== Homo sapiens STX1A Syntaxin-1A ==

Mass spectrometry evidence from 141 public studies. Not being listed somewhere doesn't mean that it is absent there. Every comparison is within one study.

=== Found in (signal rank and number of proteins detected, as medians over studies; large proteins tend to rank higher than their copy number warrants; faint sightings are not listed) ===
entorhinal cortex | rank 75 of 4800 (1 study)
perirhinal cortex | rank 99 of 4900 (1 study)
CA1 region of hippocampus | rank 110 of 5300 (1 study)
temporal cortex | rank 110 of 4800 (2 studies, 100 to 120)
cerebral cortex | rank 130 of 4600 (6 studies, 76 to 640)
prefrontal cortex | rank 100 of 1600 (3 studies, 99 to 100)
frontal cortex | rank 200 of 3500 (6 studies, 130 to 450)
hippocampus | rank 230 of 4100 (4 studies, 130 to 410)
hippocampal graft (Homo sapiens with Mus musculus) | rank 330 of 7600 (1 study)
brain parenchyma | rank 100 of 570 (1 study)
dorsolateral prefrontal cortex | rank 250 of 2800 (1 study)
temporal lobe | rank 310 of 3800 (1 study)
brain | rank 380 of 4700 (5 studies, 160 to 960)
parietal cortex | rank 340 of 3700 (1 study)
cerebellum | rank 420 of 3700 (5 studies, 240 to 530)
occipital cortex | rank 450 of 3800 (1 study)
brain capillary | rank 150 of 390 (1 study)
iPSC-derived cortical neurons | rank 520 of 4600 (1 study)
white matter | rank 360 of 2000 (6 studies, 200 to 780)
olfactory bulb | rank 460 of 3000 (2 studies, 450 to 470)
amygdala | rank 370 of 1700 (1 study)
middle temporal gyrus | rank 520 of 3200 (1 study)
substantia nigra | rank 670 of 3200 (4 studies, 520 to 800)
sensorimotor cortex | rank 700 of 3200 (1 study)
meninges | rank 650 of 2400 (1 study)
motor cortex | rank 740 of 3000 (1 study)
stem cell-derived islets | rank 980 of 4700 (1 study)
COR-L24 cells | rank 1500 of 8500 (1 study)
pancreatic β-like cell spheroids | rank 780 of 2400 (1 study)
cerebellar cortex | rank 650 of 1500 (1 study)
glioblastoma tumor | rank 970 of 3100 (1 study)
high-grade glioma | rank 1000 of 3500 (2 studies, 820 to 1200)
Merkel cell carcinoma xenograft tumor (Homo sapiens with Mus musculus) | rank 1900 of 11000 (1 study)
pancreatic islets | rank 1400 of 5200 (2 studies, 1100 to 1800)
pancreatic neuroendocrine neoplasm | rank 1700 of 7000 (1 study)
exocrine pancreas | rank 1700 of 6700 (1 study)
induced neurons | rank 1700 of 5900 (5 studies, 1400 to 4500)
iPSC-derived midbrain dopaminergic neurons | rank 1900 of 6800 (2 studies, 1500 to 2300)
cortical organoids | rank 1600 of 4900 (3 studies, 640 to 2100)
iPSC-derived neurons | rank 1900 of 6800 (4 studies, 1400 to 2800)
MKL-1 cells (Homo sapiens with Merkel cell polyomavirus) | rank 1600 of 3900 (1 study)
TT cells | rank 2200 of 8100 (1 study)
paraganglioma | rank 1600 of 3500 (1 study)
dentate gyrus | rank 2000 of 4900 (1 study)
iPSC-derived dopaminergic neurons | rank 2800 of 8800 (1 study)
brainstem | rank 1900 of 4000 (1 study)
PeTa cells | rank 1900 of 3700 (1 study)
WaGa cells (Homo sapiens with Merkel cell polyomavirus) | rank 2100 of 4200 (1 study)
SH-SY5Y cells | rank 2700 of 7100 (9 studies, middle half 2300 to 3000)
pheochromocytoma cells | rank 2000 of 3600 (1 study)
BE(2)-C cells | rank 2900 of 7400 (1 study)
pluripotent stem cell-derived neurons | rank 2400 of 4100 (1 study)
VCaP cells | rank 3300 of 7100 (1 study)
midbrain organoids | rank 2600 of 4400 (2 studies, 1600 to 3700)
22Rv1 cells | rank 3000 of 5400 (2 studies, 2100 to 3800)
medulloblastoma | rank 3500 of 7700 (2 studies, 2300 to 4800)
cerebral organoids | rank 3200 of 6100 (3 studies, 2300 to 4100)
RKO cells | rank 3700 of 7000 (1 study)
SK-N-BE(2) cells | rank 3900 of 7600 (1 study)
KCNR cells | rank 4200 of 8700 (1 study)
craniopharyngioma | rank 3400 of 5300 (1 study)
MAST109 cells | rank 4400 of 8700 (1 study)
NB1 cells | rank 4300 of 8300 (2 studies, 3000 to 5700)
Mast97 cells | rank 4900 of 8700 (1 study)
iPSC-derived neural cells | rank 4800 of 8300 (1 study)
medulloblastoma tumor | rank 4900 of 8300 (1 study)
LM2 cells | rank 5000 of 7100 (1 study)
U-87 MG cells | rank 5100 of 7400 (1 study)
A549 cells | rank 5300 of 7900 (1 study)
iPSC-derived neuronal cells | rank 5300 of 7600 (1 study)
NCI-H660 cells | rank 6600 of 9500 (1 study)

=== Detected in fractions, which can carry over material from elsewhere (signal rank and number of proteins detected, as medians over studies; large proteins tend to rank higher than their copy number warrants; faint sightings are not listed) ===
hippocampus, RIPA buffer extract | rank 42 of 4200 (1 study)
middle frontal gyrus, membranes | rank 42 of 1700 (1 study)
NB-EBC1 cells, plasma membrane | rank 97 of 5000 (1 study)
hippocampus, lysis buffer extract | rank 97 of 4300 (1 study)
brain, extracellular vesicles | rank 78 of 2400 (2 studies, 57 to 98)
cerebral cortex, synaptosomes | rank 46 of 840 (1 study)
frontal cortex, extracellular matrix | rank 51 of 900 (1 study)
neuroblastoma xenograft, plasma membrane | rank 210 of 4300 (1 study)
prefrontal cortex, large extracellular vesicles | rank 110 of 1100 (1 study)
NBL-S cells, plasma membrane | rank 240 of 4800 (1 study)
cerebral cortex, synaptoneurosomes | rank 280 of 5400 (1 study)
prefrontal cortex, small extracellular vesicles | rank 92 of 510 (1 study)
frontal cortex, aggregate-depleted supernatant | rank 160 of 1500 (1 study)
white matter, extracellular vesicles | rank 280 of 3500 (1 study)
subventricular zone, extracellular matrix | rank 130 of 700 (1 study)
cingulate gyrus, sarkosyl-insoluble fraction | rank 170 of 1100 (1 study)
brain, extracellular matrix | rank 180 of 1200 (1 study)
brain, total lysate | rank 180 of 1100 (1 study)
brain white matter, myelin | rank 370 of 4600 (1 study)
frontal cortex, high-speed pellet | rank 210 of 1100 (1 study)
NGP cells, plasma membrane | rank 470 of 5500 (1 study)
retina, RIPA buffer extract | rank 470 of 4600 (1 study)
brain, sarkosyl-insoluble fraction | rank 350 of 2500 (1 study)
SK-N-BE(2)-C cells, plasma membrane | rank 500 of 4900 (1 study)
Kelly cells, plasma membrane | rank 440 of 3400 (1 study)
cerebral cortex, microvessels | rank 660 of 6100 (1 study)
angular gyrus, Sarkosyl-soluble fraction | rank 670 of 4000 (1 study)
frontal cortex, sarkosyl-insoluble fraction | rank 490 of 2100 (1 study)
angular gyrus, sarkosyl-insoluble fraction | rank 930 of 7500 (1 study)
IMR-5 cells, plasma membrane | rank 820 of 4500 (1 study)
SH-SY5Y cells, mitochondria | rank 750 of 3000 (1 study)
retina, lysis buffer extract | rank 990 of 4400 (1 study)
spinal cord, synaptoneurosomes | rank 1600 of 5500 (1 study)

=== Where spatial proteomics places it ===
plasma membrane | iNeurons

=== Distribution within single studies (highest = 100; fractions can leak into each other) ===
autonomic ganglia cancer cell lines 100, thyroid cancer cells 48, soft tissue cancer cell lines 46
COR-L24 cells 100, TT cells 55

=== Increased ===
human 22Rv1 prostate cancer cells vs human RWPE-1 benign prostate epithelial cells | 22Rv1 prostate cancer cells vs benign RWPE-1 cells, both in MEM | quantified only in 22Rv1 (n=3)
human cerebral organoids derived from stem cells | day 43 vs day 0 of differentiation | 1.9× (n=4)
human cerebral organoids derived from stem cells | day 70 vs day 0 of differentiation | 2.2× (n=4)
human cerebral organoids derived from stem cells | day 120 vs day 0 of differentiation | 2.3× (n=4)
10-week cortical organoids differentiated from human induced pluripotent stem cells vs human induced pluripotent stem cells (UCLiOO017-A-1 line) | cortical organoids (IDMA medium) vs undifferentiated iPSCs | quantified only in IDMA organoid (n=3)
10-week cortical organoids differentiated from human induced pluripotent stem cells vs human induced pluripotent stem cells (UCLiOO017-A-1 line) | cortical organoids (BrainPhys medium) vs undifferentiated iPSCs | quantified only in BrainPhys organoid (n=3)
human neural stem cells differentiated in culture for 14 days vs human neural stem cells in culture | 14 days of differentiation (PBS) vs undifferentiated | quantified only in PBS (n=3)
human HMC3 microglial cells | Torin2 (24 h) vs DMSO | quantified only in Torin2 (n=3)
human HT-1080 fibrosarcoma cells | elesclomol with CuCl2 vs vehicle (DMSO) | 1.6× (n=3)
human hiPSC-derived Ngn2-induced neurons vs human hiPSCs | Ngn2-induced neurons (18 days) vs hiPSCs | 320× (n=2)
H9 human embryonic stem cells differentiating into induced neurons by NGN2 induction | day 1 vs day 0 of neuronal differentiation | 2.1× (n=2)
H9 human embryonic stem cells differentiating into induced neurons by NGN2 induction | day 2 vs day 0 of neuronal differentiation | 5.1× (n=2)
H9 human embryonic stem cells differentiating into induced neurons by NGN2 induction | day 4 vs day 0 of neuronal differentiation | 7.9× (n=2)
H9 human embryonic stem cells differentiating into induced neurons by NGN2 induction | day 6 vs day 0 of neuronal differentiation | 18× (n=2); this study has 3 more such comparisons
human iPSC-derived NGN2-induced glial-free excitatory neurons (igNeurons) differentiated from iPSCs | day 21 vs day 15 of differentiation | 1.6× (n=3)
human iPSC-derived cells carrying doxycycline-inducible NGN2, cultured feeder-free | day 7 of neuronal induction vs undifferentiated iPSCs | quantified only in Day 7 neurons (n=3)
human iPSC-derived cells carrying doxycycline-inducible NGN2, cultured feeder-free | day 14 of neuronal induction vs undifferentiated iPSCs | quantified only in Day 14 neurons (n=3)
human KOLF2.1J iPSCs differentiated into neurons in culture | day 3 of neuronal differentiation vs undifferentiated iPSCs | 3.2× (n=5)
human KOLF2.1J iPSCs differentiated into neurons in culture | day 7 of neuronal differentiation vs undifferentiated iPSCs | 32× (n=5)
human KOLF2.1J iPSCs differentiated into neurons in culture | day 10 of neuronal differentiation vs undifferentiated iPSCs | 40× (n=5)
human KOLF2.1J iPSCs differentiated into neurons in culture | day 14 of neuronal differentiation vs undifferentiated iPSCs | 52× (n=5); this study has 2 more such comparisons
human NGN3-inducible iPSC-derived neurons (NGN3m line) differentiated in culture | day 5 vs day 0 of doxycycline-induced NGN3 differentiation | quantified only in Day 5 (n=3)
human NGN3-inducible iPSC-derived neurons (NGN3m line) differentiated in culture | day 5 vs day 3 of doxycycline-induced NGN3 differentiation | quantified only in Day 5 (n=3)
human JMSU1 bladder cancer cells | erdafitinib-resistant vs parental | quantified only in resistant (n=3)
human LUHMES cells differentiated towards neurons in culture | day 15 of differentiation vs day 0, wild type | quantified only in WT day 15 (n=3)
early-stage non-small cell lung cancer tumours | large cell neuroendocrine carcinoma vs adenocarcinoma | 2.5× (n=10)
human PC3 prostate cancer cells vs human RWPE-1 benign prostate epithelial cells | PC3 prostate cancer cells vs benign RWPE-1 cells, both in MEM | quantified only in PC3 (n=3)
laser-microdissected cells from formalin-fixed prostate tissue of a patient with signet ring cell carcinoma | signet ring carcinoma cells vs non-cancerous epithelial cells | quantified only in signet ring cells (n=3)
human SEM B-cell acute lymphoblastic leukemia cells carrying an auxin-inducible degron on CTCF | CTCF degradation by IAA (48 h) vs untreated | 1.3× (n=3)
human SH-SY5Y neuroblastoma cells | retinoic acid (7 days) vs vehicle | quantified only in RA 7 d (n=3)
human SH-SY5Y neuroblastoma cells | differentiated vs undifferentiated, wild type | quantified only in Diff WT (n=3)
human SH-SY5Y neuroblastoma cells | retinoic acid in 10% FBS for 6 days vs undifferentiated | 1.8× (n=3)
human SH-SY5Y neuroblastoma cells | retinoic acid in 3% FBS for 6 days vs undifferentiated | 1.9× (n=3)
intact dorsal forebrain-enriched telencephalic organoids grown from human H9 embryonic stem cells | day 60 vs day 40 | 1.5× (n=3)
intact dorsal forebrain-enriched telencephalic organoids grown from human H9 embryonic stem cells | day 90 vs day 60 | 2× (n=3)

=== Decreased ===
human A375 melanoma cells | vemurafenib (24 h) vs untreated | quantified only in untreated (n=3)
frontal cortex tissue homogenates from human donors | cerebral amyloid angiopathy vs non-demented controls (Braak 0-3) | 1.7× (n=5)
human NCI-H1944 lung adenocarcinoma cells | IFN-γ (24 h) vs no IFN-γ, both with PTP4A1 siRNA | 1.4× (n=3)
neurons differentiated from human pluripotent stem cells | fragile X syndrome vs control | 1.9× (n=4)
laser-microdissected grey matter of temporal cortex from human post-mortem brain | semantic dementia vs non-demented controls | 1.6× (n=22)

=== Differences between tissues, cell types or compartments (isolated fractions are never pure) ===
extracellular vesicles isolated by density gradient from postmortem brain tissue of individuals with Alzheimer's disease | density fraction 7 (mitochondria-enriched EVs) vs fraction 4 (endo-lysosomal-enriched EVs) | 1.8× lower (n=8)
extracellular vesicles isolated by density gradient from postmortem brain tissue of individuals with Alzheimer's disease | density fraction 8 vs fraction 1 | 2.9× lower (n=5)
Homo sapiens | artery vs adjacent parenchyma, non-demented control | 2.5× lower (n=4)
cortical brain tissue of healthy adult humans | isolated cerebral vessels vs bulk cortical tissue | 2.5× lower (n=4)
Homo sapiens | RKO cells vs iPSCs | 2.1× higher (n=3)
laser-microdissected formalin-fixed post-mortem human brain tissue | white matter vs cortex in control brain | 2.4× lower (n=3)

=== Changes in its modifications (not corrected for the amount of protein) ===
S14 phosphorylation (Q16623): washed blood platelets from healthy adult volunteers | CRP-XL (10 µg/ml, 5 min) vs resting | 1.4× lower (n=5)
S14 phosphorylation (Q16623): human NCI-H358 lung cancer cells | MRTX1257 (24 h) vs DMSO | 1.7× lower (n=4)